== Protein content of untreated wild-type mouse bone marrow hematopoietic stem cells (rows 1–510 of 1530) ==

Hematopoietic stem cells were isolated from the bone marrow of adult wild-type mice that received no treatment. The cells were lysed and their proteins separated by gel, digested and identified by tandem mass spectrometry. Abundance was estimated by spectral counting scaled to protein size.

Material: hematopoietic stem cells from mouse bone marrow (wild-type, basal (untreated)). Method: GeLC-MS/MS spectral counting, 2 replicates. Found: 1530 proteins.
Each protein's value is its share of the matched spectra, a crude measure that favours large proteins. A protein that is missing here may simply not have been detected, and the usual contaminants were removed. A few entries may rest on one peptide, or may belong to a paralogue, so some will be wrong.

Actb: 19000 ppm; Gapdh: 9000 ppm; Hsp90ab1: 8900 ppm; H2bc14: 8600 ppm; Tubb5: 8500 ppm; Hspa8: 8400 ppm; Hspd1: 7800 ppm; Atp5f1b: 7600 ppm; Vcp: 7000 ppm; Lmnb1: 6900 ppm; Vim: 5900 ppm; Tuba1b: 5800 ppm; Hnrnpk: 5500 ppm.
Atp5f1a: 5300 ppm; Numa1: 5200 ppm; Myh9: 5200 ppm; Lcp1: 5100 ppm; Tln1: 5000 ppm; H4c1: 5000 ppm; Macroh2a1: 4900 ppm; Ncl: 4900 ppm; Ywhae: 4700 ppm; Pkm: 4700 ppm; Npm1: 4600 ppm; Ppia: 4400 ppm; Tkt: 4400 ppm.
Hsp90aa1: 4400 ppm; Eno1: 4300 ppm; Hspa5: 4200 ppm; Hnrnpa2b1: 4100 ppm; Aldh2: 4000 ppm; Cct2: 3800 ppm; Sptan1: 3700 ppm; Calr: 3700 ppm; Anxa5: 3600 ppm; Ywhaz: 3600 ppm; Pdia3: 3600 ppm; Hsp90b1: 3600 ppm; Calm1: 3500 ppm.
Eef1a1: 3500 ppm; Mpo: 3400 ppm; Ptbp1: 3400 ppm; Hspa9: 3400 ppm; Pfn1: 3400 ppm; Tagln2: 3300 ppm; Eef2: 3300 ppm; Prdx6: 3300 ppm; H1-2: 3200 ppm; Ptma: 3200 ppm; Trim28: 3200 ppm; P4hb: 3100 ppm; Uba1: 3100 ppm.
Kpnb1: 3100 ppm; Tpi1: 3100 ppm; Pgk1: 3000 ppm; Cfl1: 2900 ppm; Hbb-b1: 2900 ppm; Eif4a1: 2800 ppm; Hmgb1: 2800 ppm; Hnrnpm: 2800 ppm; Nme2: 2800 ppm; Khsrp: 2700 ppm; Hnrnpf: 2700 ppm; H2ac15: 2700 ppm; Hnrnpu: 2600 ppm.
Actn4: 2600 ppm; Rpl6: 2500 ppm; Prdx1: 2400 ppm; Tpr: 2300 ppm; Vdac1: 2300 ppm; Pabpc1: 2300 ppm; Hba: 2300 ppm; Srsf1: 2200 ppm; Psme1: 2200 ppm; Pebp1: 2200 ppm; Ppp2r1a: 2200 ppm; Mdh2: 2100 ppm; Hnrnpa3: 2100 ppm.
Syncrip: 2100 ppm; H1-1: 2100 ppm; Rpsa: 2100 ppm; Hnrnpa1: 2100 ppm; Hnrnpab: 2100 ppm; Rps12: 2100 ppm; Iqgap1: 2000 ppm; Hnrnpl: 2000 ppm; Ddx5: 2000 ppm; Got2: 2000 ppm; Hspa4: 2000 ppm; Eif5a: 1900 ppm; Pnp: 1900 ppm.
Canx: 1900 ppm; Myl6: 1900 ppm; Ywhaq: 1900 ppm; Cbx3: 1900 ppm; Matr3: 1900 ppm; H1-5: 1900 ppm; Tcp1: 1900 ppm; Uqcrc1: 1800 ppm; Rps3: 1800 ppm; Pcna: 1800 ppm; Msn: 1800 ppm; Rps7: 1800 ppm; Anxa6: 1700 ppm.
Ruvbl2: 1700 ppm; Arhgdia: 1700 ppm; Psmc3: 1700 ppm; Hyou1: 1700 ppm; Lmnb2: 1700 ppm; Pa2g4: 1700 ppm; Rplp2: 1700 ppm; Nasp: 1700 ppm; Atp5pd: 1700 ppm; Nap1l4: 1700 ppm; Sfpq: 1700 ppm; Selenbp1: 1700 ppm; U2af2: 1700 ppm.
Ywhab: 1700 ppm; Cct5: 1700 ppm; Fkbp4: 1700 ppm; Pdia4: 1700 ppm; Mcm3: 1700 ppm; Hnrnpc: 1700 ppm; Pcbp1: 1700 ppm; Mdh1: 1700 ppm; Prdx2: 1600 ppm; Rnh1: 1600 ppm; Flna: 1600 ppm; Arhgdib: 1600 ppm; Ruvbl1: 1600 ppm.
Cct6a: 1600 ppm; Slc25a5: 1600 ppm; Ak2: 1600 ppm; Gdi2: 1600 ppm; Hnrnph1: 1600 ppm; Ddx39b: 1600 ppm; Serpinb1a: 1600 ppm; Anxa1: 1600 ppm; Ptpn6: 1600 ppm; Acat1: 1600 ppm; Gpx1: 1600 ppm; Coro1a: 1500 ppm; Aco2: 1500 ppm.
Cct8: 1500 ppm; Mcm4: 1500 ppm; Ywhah: 1500 ppm; Park7: 1500 ppm; Tmpo: 1500 ppm; Cap1: 1500 ppm; Hadha: 1500 ppm; Aldoa: 1500 ppm; Myl12b: 1500 ppm; Hp1bp3: 1500 ppm; Set: 1500 ppm; Idh2: 1500 ppm; Mcm6: 1500 ppm.
Pdia6: 1500 ppm; Ahcy: 1400 ppm; Mcm2: 1400 ppm; Eftud2: 1400 ppm; Stip1: 1400 ppm; Acin1: 1400 ppm; C1qbp: 1400 ppm; Idh3a: 1400 ppm; Nono: 1400 ppm; Hsd17b10: 1400 ppm; Stmn1: 1400 ppm; Psip1: 1400 ppm; Rpl4: 1400 ppm.
Pgam1: 1400 ppm; Sf3a1: 1400 ppm; Suclg2: 1400 ppm; Immt: 1300 ppm; Clic1: 1300 ppm; Lsp1: 1300 ppm; Ybx1: 1300 ppm; Nop56: 1300 ppm; Phgdh: 1300 ppm; Pgls: 1300 ppm; Chil3: 1300 ppm; H2-K1: 1300 ppm; Ppa1: 1300 ppm.
Hnrnpul2: 1300 ppm; Txnrd1: 1300 ppm; Usp5: 1300 ppm; Nop58: 1300 ppm; Etfa: 1300 ppm; Hmgb2: 1300 ppm; Prdx5: 1300 ppm; Ndufs1: 1300 ppm; Dcps: 1200 ppm; Acads: 1200 ppm; Ssb: 1200 ppm; Serbp1: 1200 ppm; Snd1: 1200 ppm.
Fubp1: 1200 ppm; G3bp1: 1200 ppm; Cmpk1: 1200 ppm; Coro7: 1200 ppm; Iqgap2: 1200 ppm; Rpn2: 1200 ppm; Capza2: 1200 ppm; Anp32e: 1200 ppm; Banf1: 1200 ppm; Rplp0: 1200 ppm; Hnrnpa0: 1200 ppm; Eef1d: 1200 ppm; Phb: 1200 ppm.
Parp1: 1200 ppm; Tardbp: 1200 ppm; H1-4: 1200 ppm; Rpl3: 1200 ppm; Otub1: 1200 ppm; Naca: 1200 ppm; Fbl: 1100 ppm; Psma2: 1100 ppm; Nap1l1: 1100 ppm; Sf3b3: 1100 ppm; Hdgf: 1100 ppm; Eef1b: 1100 ppm; Ipo5: 1100 ppm.
Abracl: 1100 ppm; Tpm3: 1100 ppm; Rps8: 1100 ppm; Cct3: 1100 ppm; H2-D1: 1100 ppm; Etfb: 1100 ppm; Glod4: 1100 ppm; Nsfl1c: 1100 ppm; Rpn1: 1100 ppm; Rbm3: 1100 ppm; Gpi: 1100 ppm; Anp32a: 1100 ppm; Rps18: 1100 ppm.
Nudc: 1100 ppm; Rad23b: 1100 ppm; Nucb1: 1100 ppm; Chd4: 1000 ppm; Ldha: 1000 ppm; Capzb: 1000 ppm; Puf60: 1000 ppm; Rbmx: 1000 ppm; Rps3a: 1000 ppm; Gsr: 1000 ppm; Ddx3x: 1000 ppm; Taldo1: 1000 ppm; Srsf7: 1000 ppm.
Prpf19: 1000 ppm; Ctsd: 1000 ppm; Ddx21: 1000 ppm; Txnl1: 1000 ppm; Hspe1: 1000 ppm; Rpl7a: 1000 ppm; Pycard: 1000 ppm; Rps17: 990 ppm; S100a8: 990 ppm; Ppib: 990 ppm; Mcm7: 980 ppm; Tufm: 980 ppm; Dhx9: 980 ppm.
Cox6b1: 980 ppm; Psap: 980 ppm; Cltc: 970 ppm; Fus: 970 ppm; Psmb4: 970 ppm; Dpp3: 970 ppm; Ran: 970 ppm; Rps27a: 970 ppm; Lta4h: 960 ppm; Fh: 960 ppm; Lgals3bp: 960 ppm; Psma5: 950 ppm; Rpl18: 940 ppm.
Srrm2: 940 ppm; Sf3a3: 940 ppm; Ftl1: 930 ppm; Dpysl2: 930 ppm; Rpl12: 930 ppm; Glud1: 930 ppm; Prkcsh: 930 ppm; Mif: 930 ppm; Rps14: 920 ppm; Gnai2: 920 ppm; Ctsg: 910 ppm; Elavl1: 910 ppm; Rps25: 900 ppm.
Ca1: 900 ppm; Dpy30: 900 ppm; Septin6: 900 ppm; Atp5po: 900 ppm; Tcof1: 900 ppm; Sf3b1: 900 ppm; Hcls1: 900 ppm; Dek: 890 ppm; Cbx5: 890 ppm; Btf3: 890 ppm; Ndufs3: 890 ppm; Dkc1: 890 ppm; Anp32b: 890 ppm.
Smarce1: 880 ppm; Bin2: 880 ppm; Sod1: 880 ppm; Tmod3: 880 ppm; Ssrp1: 880 ppm; Capza1: 870 ppm; Rbbp7: 870 ppm; Psme2: 870 ppm; Ppp1r7: 870 ppm; Rps19: 870 ppm; Actr3: 860 ppm; Itih2: 860 ppm; Rprd1b: 850 ppm.
Rps2: 850 ppm; Erp29: 850 ppm; Stk4: 850 ppm; Ptges3: 840 ppm; Prmt1: 830 ppm; Tubb4b: 830 ppm; Acaa2: 830 ppm; Cand1: 820 ppm; Psmd5: 820 ppm; Sh3bgrl: 820 ppm; Rps21: 820 ppm; Rpl23a: 810 ppm; Cdc37: 810 ppm.
Hnrnpd: 810 ppm; Psmc5: 800 ppm; Cndp2: 790 ppm; Plin3: 790 ppm; Srsf2: 790 ppm; Ddx17: 790 ppm; Prdx3: 790 ppm; Capg: 790 ppm; Prtn3: 790 ppm; Psma3: 780 ppm; Mtco2: 780 ppm; Atp6v1b2: 780 ppm; Stk26: 780 ppm.
Caprin1: 780 ppm; Ctsb: 780 ppm; Srrm1: 780 ppm; Cdc5l: 770 ppm; Rps15: 770 ppm; Ube2l3: 770 ppm; Vdac2: 770 ppm; Rpl17: 770 ppm; Tra2b: 760 ppm; Luc7l3: 760 ppm; Rpl8: 760 ppm; Safb: 750 ppm; Atp5f1c: 750 ppm.
Acot2: 750 ppm; Rpl30: 750 ppm; Ywhag: 750 ppm; Mybbp1a: 750 ppm; Alyref: 750 ppm; Atic: 750 ppm; Wdr1: 750 ppm; Psmd2: 740 ppm; Rpl27a: 740 ppm; RTRAF: 730 ppm; Dnmt1: 730 ppm; Hnrnpul1: 730 ppm; Ap2b1: 730 ppm.
Gstm1: 730 ppm; Pgd: 730 ppm; Atp6v1a: 730 ppm; Tuba4a: 730 ppm; Snrpd2: 720 ppm; St13: 720 ppm; Thrap3: 720 ppm; Ppp2ca: 720 ppm; Gart: 720 ppm; Gsn: 710 ppm; Mki67: 710 ppm; Dbnl: 710 ppm; Phb2: 710 ppm.
Sdha: 710 ppm; Rrbp1: 700 ppm; Pdhb: 700 ppm; Rpl23: 700 ppm; Rbm39: 700 ppm; Anxa4: 700 ppm; Hmgn5: 700 ppm; S100a9: 690 ppm; Smc3: 690 ppm; Snrpd3: 690 ppm; Rplp1: 690 ppm; Rpl14: 690 ppm; Psme3: 690 ppm.
Eif4a3: 680 ppm; Cct7: 680 ppm; Atp5pf: 680 ppm; Pak2: 680 ppm; Eef1g: 680 ppm; Rcn2: 680 ppm; Rbbp4: 670 ppm; Akr1b1: 670 ppm; Septin7: 670 ppm; Stoml2: 670 ppm; Dctn2: 670 ppm; Eif3i: 670 ppm; Raly: 670 ppm.
Ppp1cc: 670 ppm; Impa1: 660 ppm; Ngp: 660 ppm; Tomm22: 660 ppm; Rpl13: 660 ppm; Ganab: 660 ppm; Il16: 660 ppm; Ewsr1: 660 ppm; Strap: 660 ppm; Rps10: 660 ppm; Eif3f: 660 ppm; Rps6: 650 ppm; Rpl21: 650 ppm.
Glo1: 640 ppm; Dbi: 640 ppm; Gnb1: 640 ppm; Glrx3: 640 ppm; Sf1: 640 ppm; Rsl1d1: 640 ppm; Lrrfip1: 640 ppm; Rps9: 640 ppm; Cycs: 640 ppm; Cct4: 640 ppm; Ubap2l: 640 ppm; Rps24: 630 ppm; Eif4b: 630 ppm.
Gsto1: 630 ppm; C3: 630 ppm; Sae1: 630 ppm; Srsf4: 630 ppm; Galk1: 620 ppm; Txndc5: 620 ppm; Actl6a: 620 ppm; Uqcrc2: 620 ppm; Shmt2: 620 ppm; A2m: 620 ppm; Cbx1: 610 ppm; Rpl22: 610 ppm; Rab7a: 610 ppm.
Cops4: 610 ppm; Cotl1: 610 ppm; Rab11b: 600 ppm; Rpl9: 600 ppm; Ltf: 600 ppm; Lgals1: 600 ppm; Psma6: 600 ppm; Arpc2: 600 ppm; Gstp1: 590 ppm; Anxa11: 590 ppm; Ndufb10: 590 ppm; Rpl7: 590 ppm; Cox4i1: 590 ppm.
Rcc2: 590 ppm; Snrnp70: 580 ppm; Rpl27: 580 ppm; Smc1a: 580 ppm; U2af1: 570 ppm; H1-0: 570 ppm; Nup210: 570 ppm; Eif3e: 570 ppm; Ccar2: 570 ppm; Arpc5: 570 ppm; Snrnp200: 570 ppm; Ranbp1: 570 ppm; Ube2n: 570 ppm.
Gmps: 570 ppm; Rbp1: 570 ppm; Twf2: 560 ppm; Khdrbs1: 560 ppm; Dld: 560 ppm; S100a11: 560 ppm; Rack1: 560 ppm; Trap1: 560 ppm; Acyp1: 560 ppm; Dlst: 560 ppm; Ilf2: 560 ppm; Serpinc1: 560 ppm; Sh3bgrl3: 560 ppm.
Acadl: 560 ppm; Spn: 550 ppm; Fermt3: 550 ppm; Elane: 550 ppm; Top2b: 550 ppm; Fam107b: 550 ppm; Ctsc: 540 ppm; Ndufv2: 540 ppm; Rbm8a: 540 ppm; Oxct1: 540 ppm; Ddb1: 540 ppm; H2az2: 540 ppm; Snrpf: 540 ppm.
Prpf40a: 540 ppm; Dars1: 540 ppm; Hprt1: 540 ppm; Ostf1: 540 ppm; Hk1: 540 ppm; Vps35: 540 ppm; Apex1: 530 ppm; Sun2: 530 ppm; Cacybp: 530 ppm; Ndrg1: 530 ppm; Glrx: 530 ppm; Tmed10: 530 ppm; Rpa3: 520 ppm.
Pdxk: 520 ppm; Hnrnpdl: 520 ppm; Eif2s1: 520 ppm.

The most abundant proteins are the usual core of a proliferation-capable cell: actin, tubulins, glycolytic enzymes, heat-shock chaperones, histones and mitochondrial ATP synthase. Hematopoietic markers such as plastin-2 are prominent, and myeloperoxidase also ranks highly. Myeloperoxidase may reflect myeloid-primed progenitors or contaminating myeloid cells in the sorted population.